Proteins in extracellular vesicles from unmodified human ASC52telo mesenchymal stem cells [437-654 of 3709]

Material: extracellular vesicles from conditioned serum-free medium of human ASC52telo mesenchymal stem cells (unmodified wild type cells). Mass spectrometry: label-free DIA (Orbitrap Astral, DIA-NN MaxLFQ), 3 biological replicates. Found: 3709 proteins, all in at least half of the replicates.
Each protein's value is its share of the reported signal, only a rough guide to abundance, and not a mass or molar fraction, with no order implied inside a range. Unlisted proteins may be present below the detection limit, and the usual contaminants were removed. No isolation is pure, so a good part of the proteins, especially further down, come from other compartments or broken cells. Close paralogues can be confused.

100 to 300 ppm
gene	known_location
ADAM9	cell membrane and secreted
ADAMTS1	secreted and extracellular space
ADGRG6	cell membrane
AHCY	cytoplasm and melanosome
AHNAK2	nucleus
ALCAM	cell membrane and cell projection
ANG	secreted and nucleus
AP2A1	cell membrane and membrane
AP2S1	cell membrane and membrane
APEX1	nucleus and nucleolus
ARCN1	cytoplasm and Golgi
ARF4	Golgi and membrane
ASPH	endoplasmic reticulum and sarcoplasmic reticulum membrane
ATP1A1	cell membrane and basolateral cell membrane
ATP1B3	apical cell membrane and basolateral cell membrane
ATP2B4/ATP2B3/ATP2B1/…	cell membrane and cell projection
AXL	cell membrane
BSG	melanosome and cell membrane
C1QTNF3	secreted
C1QTNF5	secreted
C1RL	secreted
CACYBP	nucleus and cytoplasm
CAMK2D	cell membrane and sarcolemma
CAPN2	cytoplasm and cell membrane
CAPNS1	cytoplasm and cell membrane
CAPRIN1	cytoplasm and cytoplasmic ribonucleoprotein granule
CAPZA1	cytoplasm and cytoskeleton
CARS1	cytoplasm
CAST	
CAV1	Golgi and cell membrane
CCL2	secreted
CCN2	secreted and extracellular space
CCT3	cytoplasm
CCT4	cytoplasm and melanosome
CCT6A	cytoplasm
CCT7	cytoplasm
CD55	cell membrane and secreted
CDC37	cytoplasm
CFI	secreted and extracellular space
CLDN11	cell junction and tight junction
CLIC4	cytoplasm and cytoskeleton
CLIP1	cytoplasm and cytoskeleton
CLTA	cytoplasmic vesicle membrane and membrane
COMP	secreted and extracellular space
COPB1	cytoplasm and Golgi
CTSK	lysosome and secreted
CTSZ	lysosome
CXCL1/CXCL2/CXCL3	secreted
CXCL8	secreted
CYCS	mitochondrion
DAG1	secreted and extracellular space
DDB1	cytoplasm and nucleus
DDX39B	nucleus and cytoplasm
DDX46	nucleus and cajal body
DIAPH1	cell membrane and cell projection
DNAJB11	endoplasmic reticulum
DNAJC3	endoplasmic reticulum
DTD1	nucleus and cytoplasm
ECPAS	endoplasmic reticulum and endosome
EEF1B2	
EHD2	cell membrane and membrane
EIF3A	cytoplasm
EIF3B	cytoplasm and stress granule
EIF3I	cytoplasm
EIF3L	cytoplasm
EIF4G1	cytoplasm and nucleus
EMP3	membrane
EXOC7	cytoplasm and cytosol
EXOSC7	nucleus and nucleolus
FAT1	cell membrane and nucleus
FAT3	membrane
FGF7	secreted
FHL1	cytoplasm and nucleus
FTL	cytoplasmic vesicle and autophagosome
GABARAPL2	cytoplasmic vesicle and autophagosome
GALNT16	Golgi
GALNT2	Golgi and secreted
GARS1	cytoplasm and cell projection
GNB2	cytoplasm and perinuclear region
GNS	lysosome
GOLGA8IP/GOLGA8M/GOLGA8T/…	Golgi
GPC6	cell membrane and secreted
GSTO1	cytoplasm and cytosol
GSTP1	cytoplasm and mitochondrion
GUSB	lysosome
HARS1/HARS2	cytoplasm
HAUS6	cytoplasm and cytoskeleton
HEXA	lysosome
HMGB1	nucleus and chromosome
HMGB2	nucleus and chromosome
HMGN1	nucleus and cytoplasm
HNRNPA3	nucleus
HNRNPAB	nucleus and cytoplasm
HNRNPC	nucleus
HNRNPD	nucleus and cytoplasm
HNRNPU	nucleus and chromosome
HSPA1B/HSPA1A/HSPA1L	cytoplasm and cytoskeleton
HSPA4	cytoplasm
HSPD1	mitochondrion
HSPE1	mitochondrion
HYDIN	cell projection and cilium
IGF2	secreted
ILF2	nucleus and nucleolus
IST1	cytoplasmic vesicle and cytoplasm
KHDRBS1/KHDRBS3/KHDRBS2	nucleus and cytoplasm
LDLR	cell membrane and membrane
LGMN	lysosome
LMAN2	endoplasmic reticulum and Golgi
LMNB1	nucleus
LMNB2	nucleus
LOXL1	secreted and extracellular space
LRRFIP1	nucleus and cytoplasm
LTBP3	secreted and extracellular space
MAGOHB/MAGOH	nucleus
MAN1A1	Golgi
MANF	secreted and endoplasmic reticulum
MAP4	cytoplasm and cytoskeleton
MASP1	secreted
MDH1	cytoplasm and cytosol
MDH2	mitochondrion
MOXD1	endoplasmic reticulum
MVP	cytoplasm and nucleus
MYADM	membrane
MYDGF	secreted and endoplasmic reticulum
MYH14	
MYL6	
MYO1C	cytoplasm and nucleus
MYOF	cell membrane and nucleus
NACA	cytoplasm and nucleus
NAP1L4	nucleus and cytoplasm
NBL1	secreted
NFASC	cell membrane and cell junction
NQO1	cytoplasm and cytosol
NTN4	secreted and extracellular space
NUCKS1	nucleus and chromosome
OS9	endoplasmic reticulum
OTUB1	cytoplasm
P3H1	endoplasmic reticulum and secreted
P4HA1	endoplasmic reticulum
P4HA2	endoplasmic reticulum
PAFAH1B1	cytoplasm and cytoskeleton
PAICS	
PAPPA	secreted
PARD3	cytoplasm and endomembrane system
PDCD6	endoplasmic reticulum and cytoplasmic vesicle
PDGFD	secreted
PDLIM5	postsynaptic density and presynapse
PI16	secreted
PLAUR	cell membrane and cell projection
PLSCR3	mitochondrion and nucleus
PODN	secreted and extracellular space
PRCP	lysosome
PRDX6	cytoplasm and lysosome
PSMC5	cytoplasm and nucleus
PSMD13	
PSMD2	
PSMD3	
PTPRF/PTPRD	membrane
PYGM/PYGB	
RAB7A	cytoplasmic vesicle and phagosome membrane
RAC2/RAC3/RAC1	cytoplasm
RBM5/RBM10	nucleus
RBM8A	nucleus and cytoplasm
RDX	cell membrane and cytoplasm
REEP5	endoplasmic reticulum and sarcoplasmic reticulum membrane
RNASET2	secreted and lysosome
RNH1	cytoplasm and nucleus
RPL30	cytoplasm
RPL35A	cytoplasm
RPL5	cytoplasm and nucleus
RPS12	cytoplasm and nucleus
RPS16	cytoplasm and nucleus
RPS18	cytoplasm
RPS20	cytoplasm
RPS28	cytoplasm and cytosol
RPS3A	cytoplasm and nucleus
RPS8	cytoplasm and membrane
RPS9	cytoplasm and nucleus
RPSA	cell membrane and cytoplasm
RRAS	cell membrane
RUVBL1	nucleus and nucleoplasm
RUVBL2	nucleus and nucleoplasm
SDC2	membrane
SDF4	Golgi and cytoplasm
SEC23IP	cytoplasmic vesicle and copii-coated vesicle membrane
SEPTIN7	cytoplasm and chromosome
SEPTIN8	cytoplasm and cytoskeleton
SERBP1	cytoplasm and nucleus
SLC16A3	cell membrane and basolateral cell membrane
SLC1A5	cell membrane and melanosome
SLC38A2	cell membrane
SLIT3	secreted
SND1	cytoplasm and nucleus
SNRPD1	cytoplasm and cytosol
SNRPD2	cytoplasm and cytosol
SNRPD3	cytoplasm and cytosol
SNRPGP15/SNRPG	nucleus
SRSF2	nucleus and nucleoplasm
SRSF6/SRSF4	nucleus
SULF1	endoplasmic reticulum and Golgi
SUMO4/SUMO2/SUMO3	
TALDO1	nucleus and cytoplasm
TARS1	cytoplasm
TCP1	cytoplasm and cytosol
THBS3	
TLN1	cell projection and ruffle membrane
TNS1	cell surface and cell junction
TSPAN3	membrane
TUBB6/TUBB3	cytoplasm and cytoskeleton
TXNDC12	endoplasmic reticulum
TXNDC17	cytoplasm
UBE2I	nucleus and cytoplasm
UBE2L5/UBE2L3	
UGP2	cytoplasm
USP14	cytoplasm and cell membrane
XYLT1	Golgi and secreted
YWHAH	
YWHAQ	cytoplasm